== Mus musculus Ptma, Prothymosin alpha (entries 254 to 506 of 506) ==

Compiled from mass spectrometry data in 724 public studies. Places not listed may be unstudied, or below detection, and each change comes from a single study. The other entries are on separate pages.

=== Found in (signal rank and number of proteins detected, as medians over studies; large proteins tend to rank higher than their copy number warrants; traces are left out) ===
* cortex; rank 1300 of 3400 (2 studies, 690 to 1800)
* cortical astrocytes; rank 770 of 1200 (1 study)
* spinal cord stem cell cultures; rank 1600 of 4900 (1 study)
* Th17 cells; rank 1500 of 4600 (2 studies, 97 to 3000)
* rectus femoris muscle; rank 1200 of 2700 (1 study)
* B16 cells; rank 1700 of 5600 (1 study)
* colon epithelium (Mus musculus with Citrobacter rodentium); rank 1900 of 6300 (1 study)
* thalamus; rank 2200 of 8800 (1 study)
* round spermatids; rank 1900 of 6100 (2 studies, 140 to 3600)
* gastrocnemius muscle; rank 1700 of 4700 (2 studies, 1300 to 2000)
* heart infarct border zone; rank 1300 of 2900 (1 study)
* pulmonary artery smooth muscle cells; rank 1200 of 2200 (1 study)
* small intestine epithelium; rank 1600 of 4200 (2 studies, 990 to 2200)
* soleus muscle; rank 1600 of 4200 (7 studies, 500 to 2700)
* hypothalamus; rank 1900 of 6000 (7 studies, 600 to 3900)
* cerebral cortex; rank 2000 of 6300 (11 studies, middle half 1300 to 2300)
* LLC cells; rank 1800 of 5500 (1 study)
* muscle-tendon junction; rank 1500 of 3400 (1 study)
* lung neutrophils; rank 1500 of 3800 (1 study)
* mammary tumor cells; rank 1300 of 2800 (2 studies)
* C2C12 cells; rank 2000 of 6100 (2 studies, 170 to 3900)
* hippocampal neurons; rank 2300 of 8000 (1 study)
* late 1-cell embryo; rank 1900 of 5200 (2 studies, 1700 to 2100)
* MII oocytes; rank 1900 of 5200 (2 studies, 1100 to 2700)
* skeletal muscle; rank 1600 of 3600 (11 studies, middle half 640 to 2100)
* RAW264.7 cells (Mus musculus with Streptococcus suis); rank 1400 of 2800 (1 study)
* forepaw; rank 1600 of 3500 (1 study)
* heart left ventricle; rank 1900 of 4600 (4 studies, 540 to 3500)
* bone marrow-derived dendritic cells; rank 1400 of 2600 (1 study)
* hepatoma cells; rank 2600 of 8600 (1 study)
* blood myeloid cells; rank 2200 of 6000 (1 study)
* sperm; rank 1500 of 2700 (1 study)
* T-cell blasts; rank 1900 of 4100 (1 study)
* full-grown oocytes; rank 1800 of 3400 (1 study)
* triceps brachii muscle; rank 1400 of 2000 (1 study)
* Purkinje cells; rank 1600 of 2600 (1 study)
* muscle; rank 1900 of 3500 (1 study)
* bone marrow-derived dendritic cells (Mus musculus with Murine coronavirus); rank 1600 of 2600 (1 study)
* nucleus accumbens; rank 2000 of 3600 (2 studies, 670 to 3300)
* MIN6 cells; rank 2500 of 5600 (2 studies, 680 to 4400)
* prefrontal cortex; rank 2500 of 5100 (3 studies, 890 to 2600)
* C2C12 myotubes; rank 2100 of 3800 (3 studies, 500 to 3900)
* late 2-cell embryo; rank 2500 of 5200 (2 studies, 2200 to 2800)
* cortical thymic epithelial cells; rank 1900 of 2900 (1 study)
* kidney tubules; rank 2800 of 6100 (2 studies, 1900 to 3700)
* N9 microglia; rank 3100 of 6300 (1 study)
* gastric epithelial cells; rank 2700 of 4400 (1 study)
* NSC-34 cells; rank 3400 of 6300 (1 study)
* spermatocytes; rank 3800 of 7000 (1 study)
* cortical neurons (Mus musculus with West Nile virus); rank 3200 of 4800 (1 study)
* glomeruli; rank 6700 of 9700 (1 study)

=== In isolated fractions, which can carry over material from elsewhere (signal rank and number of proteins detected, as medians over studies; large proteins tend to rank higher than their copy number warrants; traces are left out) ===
* dental epithelium, cytoplasm; rank 1 of 790 (1 study)
* cytotoxic T cells, culture medium; rank 5 of 1000 (1 study)
* RAW264.7 cells, extracellular vesicles; rank 7 of 930 (1 study)
* dental epithelium, nucleus; rank 13 of 2000 (1 study)
* MC38 cells, culture medium; rank 34 of 1800 (1 study)
* embryonic fibroblasts, culture medium; rank 44 of 2300 (2 studies, 23 to 65)
* bone marrow, membranes; rank 100 of 8500 (1 study)
* E0771 LM2 cells, plasma membrane; rank 70 of 3300 (1 study)
* embryonic stem cells, cytosol; rank 73 of 3300 (1 study)
* pancreas, soluble fraction; rank 92 of 4000 (1 study)
* cortical neuron soma, soma; rank 120 of 5800 (1 study)
* bone marrow, cytoplasm; rank 140 of 7300 (1 study)
* 3T3-J2 fibroblasts, culture medium; rank 53 of 1100 (1 study)
* mesothelial cells, cytosol; rank 120 of 4200 (1 study)
* astrocytes, culture medium; rank 120 of 3400 (1 study)
* cortical cultures, culture medium (Mus musculus with Human alphaherpesvirus 1); rank 110 of 2600 (1 study)
* Neuro-2a cells, soluble fraction; rank 80 of 1300 (1 study)
* 8661 pancreatic cancer cells, culture medium; rank 120 of 2600 (1 study)
* cancer-associated fibroblasts, culture medium; rank 170 of 3400 (1 study)
* pancreas, peptide fraction (molecular weight cut-off filtrate); rank 66 of 510 (1 study)
* brain microvessels, microvascular fragments; rank 290 of 9100 (1 study)
* gonadal white adipocytes, culture medium; rank 270 of 6900 (1 study)
* pancreatic cancer cells, culture medium; rank 170 of 2800 (1 study)
* cortical cultures, culture medium; rank 170 of 2500 (1 study)
* small intestinal epithelial cells, cytosol; rank 250 of 4900 (1 study)
* bone marrow neutrophils, neutrophil extracellular traps; rank 250 of 4600 (1 study)
* mast cell intracellular traps, secretome; rank 84 of 440 (1 study)
* mast cells, secretome; rank 74 of 340 (1 study)
* embryonic stem cells, acid-extracted histones; rank 150 of 1200 (1 study)
* retina outer nuclear layer, outer nuclear layer; rank 250 of 3200 (1 study)
* bone marrow neutrophils, neutrophil extracellular traps (Mus musculus with SFTS virus); rank 310 of 4200 (1 study)
* embryonic stem cells, chromatin; rank 280 of 3200 (3 studies, 180 to 800)
* RAW264.7 cells, culture medium; rank 130 of 680 (1 study)
* frontal cortex, synaptosomes; rank 300 of 3000 (1 study)
* bone marrow-derived macrophages, culture medium; rank 200 of 1200 (1 study)
* C2C12 myotubes, culture medium; rank 240 of 1200 (1 study)
* 9091 pancreatic cancer cells, culture medium; rank 360 of 2700 (1 study)
* heart, mitochondria; rank 280 of 1500 (2 studies, 220 to 340)
* hepatic stellate cells, cytosol; rank 410 of 3100 (1 study)
* hippocampus, soluble fraction; rank 350 of 1500 (1 study)
* embryonic stem cells, nucleus; rank 740 of 6700 (1 study)
* stem cells, chromatin; rank 620 of 4300 (1 study)
* epiblast stem cells, chromatin; rank 620 of 4000 (1 study)
* embryonic stem cells, nuclear extract; rank 540 of 2700 (1 study)
* early differentiated embryonic stem cells, chromatin; rank 670 of 4200 (1 study)
* embryonic fibroblasts, membranes; rank 650 of 3700 (1 study)
* liver, cytoplasm; rank 900 of 6600 (1 study)
* embryonic fibroblasts, cytoplasm; rank 510 of 2000 (1 study)
* hippocampus, synaptosomes; rank 840 of 5000 (1 study)
* retina photoreceptor segments, photoreceptor segments; rank 660 of 3000 (1 study)
* liver, membranes; rank 810 of 3500 (1 study)
* RAW264.7 cells, phagosomes; rank 770 of 2800 (1 study)
* inferior colliculus, synaptosome-enriched P2 fraction; rank 1300 of 4700 (1 study)

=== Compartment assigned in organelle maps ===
* cytosol (UniProt gives nucleus); RAW264.7 cells

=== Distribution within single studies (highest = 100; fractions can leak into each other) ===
* right atrium 100, left atrium 100, right ventricle 50, left ventricle 37
* spleen 100, cerebellum 35, lung 32, kidney 31, down to heart 21
* thymus 100, spleen 20, lung 6, kidney 1
* blastocyst 100, morula 84, 4-cell embryo 37, 8-cell embryo 30, down to late 2-cell embryo 17
* tendon 100, skeletal muscle 65, muscle-tendon junction 21
* microglia 100, BV-2 cells 49, cultured microglia 19
* cerebellum 100, hippocampus 55, cerebral cortex 36
* small intestine 100, large intestine 66, kidney 65, bone marrow 56, down to skeletal muscle 22
* paw skin 100, dorsal root ganglion 29, sciatic nerve 25, dorsal spinal cord 5
* fractions of neural stem cells: cytosol 100, whole 67, nucleus 5
* retina 100, rod photoreceptors 8

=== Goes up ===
* high-fat diet vs normal chow diet — aorta arch of adult male Ldlr-/- mice — 1.7x (n=5)
* activated vs naive — primary B cells from mouse lymph nodes — 1.6x (n=3)
* anti-CD40 (40 h) vs naive — B cells purified from lymph nodes of adult C57BL/6 mice — 2.3x (n=3)
* anti-CD40 + IL-4 (40 h) vs naive — B cells purified from lymph nodes of adult C57BL/6 mice — 1.6x (n=3)
* anti-IgM (40 h) vs naive — B cells purified from lymph nodes of adult C57BL/6 mice — 2.9x (n=3)
* anti-IgM + anti-CD40 (40 h) vs naive — B cells purified from lymph nodes of adult C57BL/6 mice — 2.8x (n=3); this study has 2 more such comparisons
* HFpEF model (high-fat diet plus angiotensin II, vehicle) vs sham control on chow — blood plasma of aged female C57BL/6J mice — quantified only in HFpEF vehicle (n=6)
* Lamp2a knockout vs wild type — cortex and hippocampus of mouse brain — 1.8x (n=3)
* neonatal vs normal-hearing adult — cochleae of male BALB/c mice vs cochleae of adult male BALB/c mice — 8x (n=3)
* EGF + bFGF vs bFGF alone (10-day culture) — astrocytes cultured from postnatal cerebral cortex of C57BL/6J mice — 2.1x (n=4)
* day 3 vs day 0 of reprogramming, CYLD-deficient — mouse embryonic fibroblasts and early iPSC colonies during reprogramming with Yamanaka factors — 1.8x (n=3)
* mTOR inhibitor (6 h) vs untreated — mouse E14 embryonic stem cells — 1.7x (n=3)
* 4 weeks high-fat diet then 4 weeks chow vs 8 weeks regular chow — epididymal visceral white adipose tissue of mice — 1.7x (n=5)
* RDEB vs wild type, 3-4 weeks old — forepaws of mice — 6.7x (n=3)
* RDEB vs wild type, 10 weeks old — forepaws of mice — 2x (n=3)
* heterozygous Chchd10 mutant knock-in vs wild type — heart tissue of mice — 1.8x (n=4)
* Polrmt knockout vs control — Percoll-purified mitochondria from hearts of mice — quantified only in Polrmt KO (n=9)
* GLP-1RA vs vehicle — hypothalamus of male diet-induced obese C57BL/6J mice — 2.1x (n=5)
* GLP-1RA/tesaglitazar conjugate vs vehicle — hypothalamus of male diet-induced obese C57BL/6J mice — 1.7x (n=5)
* Pam3CSK4 (100 ng/mL, 6 h) vs untreated — immortalized bone-marrow-derived macrophages from mice — 12x (n=3)
* transfected Kdo2-lipid A (1 ng/mL, 24 h) vs untreated — immortalized bone-marrow-derived macrophages from mice — 4.2x (n=3)
* Pam3CSK4 priming then transfected Kdo2-lipid A vs untreated — immortalized bone-marrow-derived macrophages from mice — 5.1x (n=3)
* Pam3CSK4 priming then transfected lipid IVa vs untreated — immortalized bone-marrow-derived macrophages from mice — 10x (n=3)
* LPS (6 h) vs untreated — immortalized mouse macrophages (wild type) — 2.9x (n=3)
* LPS (24 h) vs untreated — immortalized mouse macrophages (wild type) — 2.3x (n=3)
* LPS (6 h) vs untreated, in MARCKS knockout cells — immortalized mouse macrophages with CRISPR MARCKS knockout — 2.8x (n=3)
* LPS (24 h) vs untreated, in MARCKS knockout cells — immortalized mouse macrophages with CRISPR MARCKS knockout — 2x (n=3)
* wild-type Citrobacter rodentium infection vs uninfected — intestinal epithelial cells isolated from the colon of mice — 1.5x (n=2)
* unilateral ureteral obstruction vs sham operation — kidney of adult mice — 7.6x (n=5)
* CCl4 vs olive oil control — liver of male C57BL/6 mice — 1.7x (n=3)
* MYC-driven hepatocellular carcinoma (MYC on) vs normal liver (MYC off) — liver of LAP-tTA/tetO-MYC mice — 18x (n=9)
* NRF1 knockout vs control — liver of adult C57BL/6 mice — 2.6x (n=12)
* IMT vs vehicle, both on a chow diet — ultrapure mitochondria isolated from liver of adult male C57BL/6N mice on a chow diet — 4.1x (n=3)
* IMT vs vehicle, both on a high-fat diet — ultrapure mitochondria isolated from liver of adult male C57BL/6N mice on a high-fat diet — 3.2x (n=3)
* hepatocyte Tsc1 knockout with RagA GTP vs wild type — livers of adult female mice after 24 h fasting — 1.6x (n=4)
* advanced NASH (fibrotic) vs normal — liver of mice — 2.2x (n=8)
* LPS plus insulin vs saline control — lung of adult male C57BL/6 mice — 2x (n=3)
* APP NL-G-F knock-in vs wild type, 12 months old — CD11b-positive microglia isolated from cerebrum of mice — 1.7x (n=3)
* morula vs 8-cell embryo — mouse oocytes and preimplantation embryos — 2.7x (n=3)
* E17 vs E15.5 — polysome fraction from neocortex of CD-1 mice — 3.3x (n=3)
* Pkp2 conditional knockout vs control — right ventricle of mice — 2.7x (n=5)
* high-fat diet, L-NAME and chronic hypoxia vs standard chow diet — right ventricle of adult mice — 1.7x (n=4)
* chronic hypoxia vs standard chow diet (normoxia) — right ventricle of adult mice — 1.7x (n=4)
* spared nerve injury vs sham surgery, 14 days after — sciatic nerve of 4-week-old male mice — 1.9x (n=6)
* early pachytene vs zygotene spermatocytes — sorted male germ cells from mouse testis — 2.1x (n=3)
* activated (CD11a-positive) vs control (CD11a-negative) CD4+ T cells, in wild-type mice — flow-sorted splenic CD4+ T cells from Plasmodium chabaudi-infected mice at day 6 of infection — 1.7x (n=3)
* corneal abrasion (18 h) vs basal, in Pax6+/+ mice — tears of adult female mice — 7.8x (n=5)
* corneal abrasion (18 h) vs basal, in Pax6+/+ mice — tears of adult male mice — 4.4x (n=5)
* corneal abrasion (18 h) vs basal, in Pax6+/- mutant mice — tears of adult male mice — 4.3x (n=5)
* Pax6+/- mutant vs Pax6+/+ control, basal tears — tears of adult female mice — 3.2x (n=5)
* MuRF1 overexpression vs empty vector control — tibialis anterior muscle of adult C57BL/6 mice electroporated with plasmid — 2.3x (n=4)

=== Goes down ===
* trametinib plus nintedanib (3 days) vs untreated — secreted proteins in concentrated culture supernatant of mouse 9091 pancreatic cancer cells — 4x (n=3)
* trametinib plus nintedanib (7 days) vs untreated — secreted proteins in concentrated culture supernatant of mouse 9091 pancreatic cancer cells — 1.8x (n=3)
* Myc knockout vs control — splenic follicular B cells from mice, sorted and activated in culture with anti-IgM and IL-4 for 24 h — 4.5x (n=3)
* day 17 vs day 11 — amniotic fluid of mouse fetuses — 3.1x (n=3)
* LPS + IL-4 stimulation vs naive — primary B cells from mouse lymph nodes, activated in culture — 1.8x (n=3)
* mTOR inhibitor (5 days) vs normal E4.5 — single pre-implantation mouse embryos — 1.9x (n=4)
* GATA-2 -77 enhancer mutant vs wild type — FACS-sorted blood progenitor cells from mice — 1.8x (n=3)
* adenine-induced chronic kidney disease vs control diet, both vehicle-treated — tibial bone marrow of adult male C57BL/6JCrl mice — 2x (n=5)
* Compound 27 Elovl1 inhibitor (5 days) vs vehicle — cytoplasmic fraction of bone marrow cells from INR leukemic mice co-cultured with bone marrow endothelial cells — 1.7x (n=3)
* leukemia with heterozygous mutant IL7R vs control pro/pre-B cells — sorted CD45-intermediate B220-intermediate IgM-negative pro- and pre-B cell precursors from bone marrow of mice — 1.6x (n=3)
* leukemia with homozygous mutant IL7R vs control pro/pre-B cells — sorted CD45-intermediate B220-intermediate IgM-negative pro- and pre-B cell precursors from bone marrow of mice — 1.9x (n=3)
* 4 weeks vs 1 week of age — brain of C57BL/6J mice — 2.6x (n=9)
* myotubes (72-96 h of differentiation) vs myoblasts (0-24 h of differentiation) — C2C12 mouse myoblast cultures — 2.8x (n=2)
* FOXK1 overexpression vs empty vector, both activated with CD3/CD28 for 48 h — primary CD4+ T cells from mice transduced with a Foxk1 vector vs primary CD4+ T cells from mice transduced with an empty vector — 1.8x (n=4)
* CD3/CD28 activation for 24 h vs non-stimulated, empty vector — primary CD4+ T cells from mice transduced with an empty vector — 1.6x (n=4)
* CD3/CD28 activation for 48 h vs non-stimulated, empty vector — primary CD4+ T cells from mice transduced with an empty vector — 2.5x (n=4)
* C. rodentium-attached vs non-attached cells, wild-type infection at 6 dpi — EpCAM+ colonic epithelial cells sorted from distal colon of C57BL/6 mice — 1.9x (n=3)
* C. rodentium-attached vs non-attached cells, CRM12 infection at 6 dpi — EpCAM+ colonic epithelial cells sorted from distal colon of C57BL/6 mice — 1.5x (n=3)
* cyclopiazonic acid (36 h) vs untreated — cranial motor neurons induced from mouse embryonic stem cells — 2.4x (n=2)
* day 4 neutrophils vs day 0 progenitors, control cells — neutrophils differentiated from mouse Hoxb8 cells for 4 days vs mouse Hoxb8 cell-derived progenitors, before differentiation — 2.6x (n=3)
* differentiated enterocyte-like state (Wnt inhibition with IWP-2) vs crypt-like state (Wnt stimulation with CHIR99021) — mini-gut organoids grown from mouse Lgr5+ intestinal stem cells in Matrigel — 1.8x (n=3)
* differentiated (Wnt inhibition, IWP-2) vs crypt-like (Wnt stimulation, CHIR99021) — mini-gut organoids grown in Matrigel from mouse Lgr5+ intestinal stem cells — 1.8x (n=3)
* 4-OHT-induced Cdk8 deletion (Cdk8/19 knockout) vs ethanol vehicle — small intestinal organoids from VillinCreER T2 Cdk8 flox/flox Cdk19 knockout mice — 1.6x (n=3)
* 4 weeks vs 1 week of age — kidney of C57BL/6J mice — 2.2x (n=10)
* postnatal day 1 vs embryonic day 15.5, wild type — whole lenses of postnatal day 1 C57BL/6J mice vs whole lenses of embryonic day 15.5 C57BL/6J mice — 2.1x (n=3)
* postnatal day 30 vs postnatal day 1, wild type — whole lenses of postnatal day 30 C57BL/6J mice vs whole lenses of postnatal day 1 C57BL/6J mice — 2.6x (n=3)
* NPLC0393 vs no NPLC0393, both with CCl4 — liver of male C57BL/6 mice — 1.5x (n=3)
* lorlatinib vs DMSO — mouse lung tumor-derived cells expressing Eml4-Alk variant 3 — 4.1x (n=4)
* IgE and IL-33 vs untreated — cultured primary mouse mast cells — 1.6x (n=4)
* IgE, IL-4 and IL-33 vs untreated — cultured primary mouse mast cells — 1.9x (n=4)
* osmotic stress (sucrose 450 mosm/L, 24 h) vs control medium, both mock transfected — mouse embryonic fibroblast (MEF) cells — 1.7x (n=5)
* osmotic stress (sucrose 450 mosm/L, 24 h) vs control medium, both Bpgm knockdown — mouse embryonic fibroblast (MEF) cells — 2.7x (n=5)
* cycloheximide vs control — mouse NIH/3T3 fibroblasts — 2.5x (n=4)
* postnatal day 5 vs day 2 — oocytes isolated from mouse ovaries — 1.5x (n=6)
* postnatal day 15 vs day 10 — oocytes isolated from mouse ovaries — 2.2x (n=6)
* beta-cell Atg7 knockout vs littermate control — islets of Langerhans from young adult mice — 1.4x (n=3)
* 24 h 2D culture of primary hepatocytes vs whole liver — primary hepatocytes isolated from liver of adult male C57BL/6NTac mice and 2D-cultured vs liver of adult male C57BL/6NTac mice — 1.7x (n=8)
* imiquimod with vehicle gel vs vehicle gel only — back skin of adult mice — 2x (n=6)
* dietary restriction vs ad libitum feeding — small intestinal crypts of young mice — 1.8x (n=4)
* early diplotene vs late pachytene spermatocytes — sorted male germ cells from mouse testis — 17x (n=3)
* fluvastatin pre-treatment vs none, both LPS + IL-4 in normal medium — splenic B cells from adult C57BL/6J mice — 2.3x (n=4)
* R6/2 vs non-carrier, both with astrocyte-targeted ZFP — striatum of mice — quantified only in Astrocyte ZFP wild-type striatum (n=3)

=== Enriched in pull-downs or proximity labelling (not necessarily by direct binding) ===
* Advillin-Cre TurboID vs Cre-negative control, both given biotin water — streptavidin pull-downs from L3-L5 dorsal root ganglia of adult mice fed biotin water — quantified only in TurboID neurons (n=8)
* EdU pulse vs DMSO control, harvested immediately — streptavidin pull-downs of EdU-labelled DNA-bound proteins from murine polyomavirus-infected C57 mouse embryonic fibroblasts — 10x (n=5)
* FOXL2 antibody pull-down vs no-antibody control, E14.5 — chromatin from ovaries of E14.5 C57BL/6 mouse embryos — quantified only in E14.5 FOXL2 (n=2)
* Morc3-3xFLAG pull-down vs untagged control pull-down — anti-FLAG pull-downs from crosslinked chromatin of mouse embryonic stem cells — quantified only in Morc3-FLAG (n=3)
* PSD95 intrabody-TurboID vs control TurboID, AppNL-G-F mice, 6 months — biotinylated proteins captured from hippocampal CA1 pyramidal neurons of mice — 3.3x (n=4)
* anti-ARGLU1 pull-down vs IgG, both dexamethasone-treated — RIME antibody pull-downs from mouse Neuro-2a cells — quantified only in ARGLU1 dexamethasone (n=2)
* APEX2-CCNF biotinylation with biotin-phenol vs without biotin-phenol — streptavidin pull-downs from mouse N2a cells stably expressing myc-APEX2-CCNF — quantified only in with biotin-phenol (n=3)
* SSBP1 antibody vs PABPC1 antibody — antibody-guided proximity-labeling pull-downs from mouse RAW264.7 macrophage cells — 5.4x (n=3)

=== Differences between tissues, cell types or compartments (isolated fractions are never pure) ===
* CD11b-high vs CD11b-low precursors, both from control mice — Mus musculus bone marrow monocytes — 1.9x higher (n=4)
* brain capillary fraction vs whole brain lysate — Mus musculus — 2.1x lower (n=4)
* cerebellum vs hippocampus, males — Mus musculus synaptic membranes — 2x higher (n=4)
* dentate gyrus granule cells vs CA pyramidal cells — Mus musculus — 3.1x higher (n=2)
* dorsal spinal cord vs dorsal root ganglia — Mus musculus — 6x lower (n=6)
* hippocampus vs cerebral cortex — Mus musculus — 1.9x higher (n=16)
* kidney vs brain — Mus musculus — 1.6x higher (n=2)
* abscess vs cortex, 4 days post infection — Mus musculus — 1.9x higher (n=3)
* left atrium vs left ventricle — heart tissue of mice — 2.6x higher (n=3)
* Lgr5-high cells vs Lgr5-low cells — Mus musculus — 2.2x higher (n=12)
* lung vs kidney — Mus musculus — 3.4x higher (n=3)
* nucleus vs whole cell input — mouse neural stem cells — 13x lower (n=4)
* nucleus vs cytosol — mouse neural stem cells — 20x lower (n=4)
* podocytes vs endothelial cells — Mus musculus — 2.9x lower (n=5)
* outer nuclear layer vs photoreceptor segments, in control mice — Mus musculus — 2.9x higher (n=6)
* right atrium vs right ventricle — heart tissue of mice — 1.9x higher (n=3)
* epithelial cell-enriched fraction vs whole jejunum tissue — Mus musculus — 3.4x lower (n=9)
* TIS vs parental cell lysate — Mus musculus T-cell blasts — quantified only in CD4 T cells (n=3)
* telencephalon vs cerebellum — Mus musculus — 1.3x lower (n=4)
* tendon vs muscle-tendon junction — soleus muscle of mice, dissected into parts — 4.3x higher (n=4)
* thymus vs spleen — Mus musculus — 4.4x higher (n=3)

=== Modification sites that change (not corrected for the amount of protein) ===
* S10 phosphorylation (P26350): MEK inhibitor vs DMSO — mouse Ba/F3 pro-B cells expressing JAK2 V617F — quantified only in MEK inhibitor (n=4)
* S10 phosphorylation (P26350): etoposide (0.5 µM, 4 h) vs untreated — mouse embryonic stem cells grown in SILAC medium — 1.5x higher (n=2)
* S2 phosphorylation (P26350): TNF vs untreated, both insulin-stimulated — mouse 3T3-L1 adipocytes differentiated in culture — 3.5x higher (n=4)
* S2 phosphorylation (P26350): TNF vs untreated, both unstimulated — mouse 3T3-L1 adipocytes differentiated in culture — 3.3x higher (n=4)
* S2 phosphorylation (P26350): JAK2 V617F vs wild-type JAK2, both untreated — mouse Ba/F3 pro-B cells expressing JAK2 — 1.8x higher (n=4)
* S2 phosphorylation (P26350): quizartinib (24 h) vs untreated — mouse Ba/F3 cells expressing FLT3-ITD with the insertion in the juxtamembrane domain — 1.7x higher (n=4)
* S2 phosphorylation (P26350): 450 mOsm/l medium vs 350 mOsm/l control, both at 37 °C — quiescent primary lung fibroblasts from mice, grown to confluence in culture — 1.6x higher (n=2)
* S2 phosphorylation (P26350): 15 Gy irradiation vs no irradiation, PARPi-naive tumours — BRCA1-deficient KB1P mammary tumours of mice — 2.1x higher (n=12)
* S9 phosphorylation (P26350): JAK2 V617F vs wild-type JAK2, both untreated — mouse Ba/F3 pro-B cells expressing JAK2 — 2.4x higher (n=4)
* S9 phosphorylation (UID71434): 1 Gy X-rays vs unirradiated, 5 min after irradiation — mouse IB10 embryonic stem cells — 1.5x higher (n=6)
* S9 phosphorylation (UID71434): 1 Gy X-rays vs unirradiated, 4 h after irradiation — mouse IB10 embryonic stem cells — 1.5x higher (n=6)
* S9 phosphorylation (UID71434): 0.1 Gy X-rays vs unirradiated, 24 h after irradiation — mouse IB10 embryonic stem cells — 1.9x higher (n=6)
* T8 phosphorylation (UID127624): 1 Gy X-rays vs unirradiated, 5 min after irradiation — mouse IB10 embryonic stem cells — 1.6x higher (n=6)
* T8 phosphorylation (UID127624): 1 Gy X-rays vs unirradiated, 4 h after irradiation — mouse IB10 embryonic stem cells — 1.5x higher (n=6)
* T8 phosphorylation (UID127624): 0.1 Gy X-rays vs unirradiated, 24 h after irradiation — mouse IB10 embryonic stem cells — 2x higher (n=6)